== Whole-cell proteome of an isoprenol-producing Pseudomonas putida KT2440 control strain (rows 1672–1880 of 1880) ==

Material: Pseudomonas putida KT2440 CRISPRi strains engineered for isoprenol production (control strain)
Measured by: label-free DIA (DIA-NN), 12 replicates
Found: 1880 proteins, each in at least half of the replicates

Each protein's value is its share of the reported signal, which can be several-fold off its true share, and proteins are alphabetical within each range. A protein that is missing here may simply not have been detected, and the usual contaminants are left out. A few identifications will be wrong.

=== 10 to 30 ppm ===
symbol	description
acd	Short-chain acyl-CoA dehydrogenase
asnB	asparagine synthase (glutamine-hydrolyzing)
atoB	3-oxoadipate CoA-transferase
braF	High-affinity branched-chain amino acid transport ATP-binding protein BraF
cadA-II	Cadmium translocating P-type ATPase
cc	Cytochrome c4
cobJ	Precorrin-3B C17-methyltransferase
cpo	Non-heme chloroperoxidase
dctD-II	C4-dicarboxylate transport transcriptional regulatory protein
dinG	ATP-dependent DNA helicase DinG
dppF	Dipeptide ABC transporter, binding subunit
fbpA	Iron(III) iron ABC transporter, periplasmic iron-binding protein
fdx	2Fe-2S ferredoxin
fliI	Flagellum-specific ATP synthase
frmC	S-formylglutathione hydrolase
gacS	histidine kinase
greB	Transcription elongation factor GreB
hemN	Coproporphyrinogen-III oxidase
holA	DNA polymerase III subunit delta
holB	DNA polymerase III subunit delta'
katA	Catalase
ldcC	Lysine decarboxylase
mazG	Modified nucleoside triphosphate pyrophosphohydrolase
mdh	Probable malate dehydrogenase
minC	Probable septum site-determining protein MinC
moaC	Cyclic pyranopterin monophosphate synthase
murU	N-acetylmuramate alpha-1-phosphate uridylyltransferase
nicR	HTH-type transcriptional repressor NicR
paaX	DNA-binding transcriptional repressor PaaX(Phenylacetyl-CoA)
plsB	Glycerol-3-phosphate acyltransferase
pntB	NAD(P) transhydrogenase subunit beta
potF-IV	Putrescine-binding periplasmic protein
ppgL	L-alpha-hydroxyglutaric acid gamma-lactonase
PP_0142	Intermembrane phospholipid transport system permease protein MlaE
PP_0262	Thioesterase putative domain-containing protein
PP_0285	Probable Fe(2+)-trafficking protein
PP_0318	DUF904 domain-containing protein
PP_0335	Glutathione S-transferase family protein
PP_0386	Sensory box protein
PP_0509	Uncharacterized protein
PP_0582	Thiolase family protein
PP_0613	Amidase family protein
PP_0619	Branched-chain amino acid ABC transporter, periplasmic amino acid-binding protein
PP_0772	Metallo-beta-lactamase family protein
PP_0830	Acetyltransferase, GNAT family
PP_0983	LPS export ABC transporter permease LptG
PP_1201	Bacterial virulence domain-containing protein
PP_1218	Acyl-CoA thioesterase
PP_1245	SH3b domain-containing protein
PP_1266	Fusaric acid resistance protein
PP_1273	Multidrug efflux MFS outer membrane protein
PP_1497	Transcriptional regulator, TetR family
PP_1523	Phage protein
PP_1622	Metallopeptidase, M23B subfamily
PP_1717	Uncharacterized protein
PP_1737	ABC transporter
PP_1778	Transport permease protein
PP_2486	NADH-dependent flavin oxidoreductase, Oye family
PP_2664	histidine kinase
PP_2677	Quinoprotein dehydrogenase-associated SoxYZ-like carrier
PP_2710	Biliverdin-producing heme oxygenase
PP_2806	Transcriptional regulator, TetR family
PP_2950	Nuclear transport factor 2 family protein
PP_3014	Lipoprotein
PP_3033	Transcriptional repressor, CI/C2 family
PP_3126	Polysaccharide exported protein
PP_3131	Ligase
PP_3138	VirK domain protein
PP_3141	Glycosyl transferase, WecB/TagA/CpsF family
PP_3177	CdaR family transcriptional regulator
PP_3364	histidine kinase
PP_3484	Response regulator receiver protein
PP_3534	Transcriptional regulator, LysR family
PP_3582	RND efflux transporter, outer membrane protein
PP_3627	Uncharacterized protein
PP_3629	PhnB-like domain-containing protein
PP_3663	diguanylate cyclase
PP_3757	Chemotaxis protein CheY
PP_3964	Transposase
PP_4163	DUF4892 domain-containing protein
PP_4164	Alpha/beta hydrolase
PP_4177	Pirin family protein
PP_4399	Glutamine synthetase
PP_4428	Amino acid ABC transporter, periplasmic amino acid-binding protein
PP_4488	DUF2790 domain-containing protein
PP_4513	Selenoprotein
PP_4543	N-acetyltransferase
PP_4669	OmpA family protein
PP_4941	N-acetylglucosaminylphosphatidylinositol deacetylase
PP_4987	Chemotaxis protein
PP_5059	Divergent polysaccharide deacetylase family protein
PP_5070	ParA family protein
PP_5133	DUF2868 domain-containing protein
PP_5198	Tetrameric acyl-CoA thioesterase
PP_5232	Transcriptional regulator SutA RNAP-binding domain-containing protein
PP_5467	DUF945 family protein
PP_5721	TIGR02449 family protein
priA	Primosomal protein N'
rbsD	D-ribose pyranase
rbsR	DNA-binding transcriptional repressor
recC	RecBCD enzyme subunit RecC
rlmN	Dual-specificity RNA methyltransferase RlmN
sctS	Sulfur compound ABC transporter-permease subunit
sixA	Phosphohistidine phosphatase SixA
tonB	Protein TonB
trhO	tRNA uridine(34) hydroxylase
urtD	Urea ABC transporter, ATP-binding protein
ybgJ	Allophanate hydrolase subunit
yhdY	Amino acid ABC transporter-membrane subunit
yjbB	Na+/Pi-cotransporter
yqhD	Alcohol dehydrogenase, NAD(P)-dependent
yrfG	Purine nucleotidase

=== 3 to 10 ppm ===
symbol	description
aphA	Acetylpolyamine aminohydrolase
aruH	Aminotransferase
bioH	Pimeloyl-[acp] methyl ester esterase
cdsA	Phosphatidate cytidylyltransferase
cheR3	Putative methyltransferase Cher3
cmoA	Carboxy-S-adenosyl-L-methionine synthase
csiR	DNA-binding transcriptional repressor
exbB	Biopolymer transport protein ExbB
folK	2-amino-4-hydroxy-6-hydroxymethyldihydropteridine pyrophosphokinase
gmhB	D-glycero-beta-D-manno-heptose-1,7-bisphosphate 7-phosphatase
hglS	2-oxoadipate dioxygenase/decarboxylase
lgt	Phosphatidylglycerol--prolipoprotein diacylglyceryl transferase
pilI	Protein PilI
pntAA	proton-translocating NAD(P)(+) transhydrogenase
PP_0134	BON domain-containing protein
PP_0144	Metalloprotease, insulinase family
PP_0176	Efflux transporter
PP_0180	Cytochrome c family protein
PP_0416	Phosphoglycolate phosphatase
PP_0430	Nitronate monooxygenase domain-containing protein
PP_0695	DUF3375 domain-containing protein
PP_0887	histidine kinase
PP_1006	Outer membrane heme receptor
PP_1062	MutT/nudix family protein
PP_1104	AotO-related protein
PP_1759	DSBA-like thioredoxin domain-containing protein
PP_1899	ExbD/TolR family protein
PP_1983	PAS/PAC/GAF sensor-containing diguanylate cyclase/phosphodiesterase
PP_2119	ABC efflux transporter, permease/ATP-binding protein
PP_2125	Probable lipid kinase YegS-like
PP_2294	Uncharacterized protein
PP_2296	MarR family transcriptional regulator
PP_2325	2-dehydropantoate 2-reductase
PP_2326	Universal stress protein
PP_2330	ATP-grasp domain-containing protein
PP_2332	Putative ATP-dependent zinc protease domain-containing protein
PP_2472	Transcriptional regulator, MerR family
PP_2491	D-lactate dehydratase
PP_2686	Transglutaminase-like superfamily domain protein
PP_2884	XRE family transcriptional regulator
PP_2906	histidine kinase
PP_3024	ATP-binding protein
PP_3170	Transcriptional regulator, LysR family
PP_3212	Rieske 2Fe-2S family protein
PP_3234	Heat shock protein, HSP20 family
PP_3445	DUF1173 domain-containing protein
PP_3535	Glutathione hydrolase proenzyme
PP_3563	SCP domain-containing protein
PP_3622	Isoquinoline 1-oxidoreductase, beta subunit
PP_3638	Acyl-CoA dehydrogenase
PP_3651	histidine kinase
PP_3694	Restriction endonuclease type IV Mrr domain-containing protein
PP_4115	Uncharacterized protein
PP_4231	Xanthine dehydrogenase accessory factor
PP_4249	KANL3/Tex30 alpha/beta hydrolase-like domain-containing protein
PP_4261	Cation-transporting P-type ATPase
PP_4289	Cytochrome c domain-containing protein
PP_4335	Flagellar motor protein
PP_4362	HPt domain-containing protein
PP_4363	Sensor histidine kinase/response regulator
PP_4429	Transcriptional regulator, GntR family
PP_4508	Transcriptional regulator, AraC family
PP_4574	VWA domain-containing protein
PP_4582	MFS transporter
PP_4589	D-isomer specific 2-hydroxyacid dehydrogenase family protein
PP_4602	Transcriptional regulator, AraC family
PP_4652	Membrane protein
PP_4695	histidine kinase
PP_4775	Glycine zipper family protein
PP_4824	histidine kinase
PP_4860	Mannose-6-phosphate isomerase
PP_5057	Peptidase, M23/M37 family
PP_5205	EVE domain-containing protein
PP_5483	DUF4145 domain-containing protein
PP_5526	CopG family transcriptional regulator
PP_5538	ABC transporter, substrate-binding protein
PP_5618	Cro/CI transcriptional regulator
pqqD1	PqqA binding protein 1
queC	7-cyano-7-deazaguanine synthase
rbbA	Ribosome-associated ATPase
rmlC	dTDP-4-dehydrorhamnose 3,5-epimerase
rnpA	Ribonuclease P protein component
rsmE	Ribosomal RNA small subunit methyltransferase E
smc	Chromosome partition protein Smc
tdcG-II	L-serine dehydratase
truA	tRNA pseudouridine synthase A
wbpM	Polysaccharide biosynthesis protein
yfbS	Transporter
yfcH	Conserved protein with NAD(P)-binding Rossmann-fold domain

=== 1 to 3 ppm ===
symbol	description
atoA	3-oxoadipate CoA-transferase
ldh	Leucine dehydrogenase
PP_0299	Uncharacterized protein
PP_2345	PepSY domain-containing protein
PP_2628	Uncharacterized ABC transporter ATP-binding protein HI_1051
PP_4677	CDP-diacylglycerol--glycerol-3-phosphate 3-phosphatidyltransferase
PP_4748	Amino acid ABC transporter, periplasmic amino acid-binding protein
PP_4785	Sel1 repeat family protein